# Trypanosoma cruzi TCDM_02831 – glucose-6-phosphate 1-epimerase

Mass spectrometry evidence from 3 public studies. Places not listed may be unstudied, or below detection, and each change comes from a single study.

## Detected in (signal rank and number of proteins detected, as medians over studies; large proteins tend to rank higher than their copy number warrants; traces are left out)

• cultured cells: rank 340 of 3200 (3 studies, 280 to 960)
• cultured cells (Trypanosoma cruzi with Rattus norvegicus): rank 1000 of 3100 (1 study)

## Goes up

• Trypanosoma cruzi Sylvio X10 metacyclic trypomastigotes purified from culture vs Trypanosoma cruzi Sylvio X10 epimastigotes from axenic culture | metacyclic trypomastigotes vs epimastigotes | 2.3x (n=4)